Title: RHTO_05280 (1,3-beta-glucan synthase, glycosyltransferase family 48 protein), Rhodotorula toruloides

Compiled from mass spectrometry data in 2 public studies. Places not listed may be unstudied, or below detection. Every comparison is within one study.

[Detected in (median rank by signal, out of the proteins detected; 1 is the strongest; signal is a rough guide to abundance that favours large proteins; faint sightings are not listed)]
* cultured cells | no. 1600 of 3000 (2 studies, 1400 to 1800)

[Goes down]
* Rhodotorula toruloides cells grown on xylose in batch bioreactors | 120 h stationary phase vs 48 h exponential phase | 1.6× (n=3)
* Rhodotorula toruloides cells grown on xylose in batch bioreactors | 168 h late stationary phase vs 48 h exponential phase | 1.8× (n=3)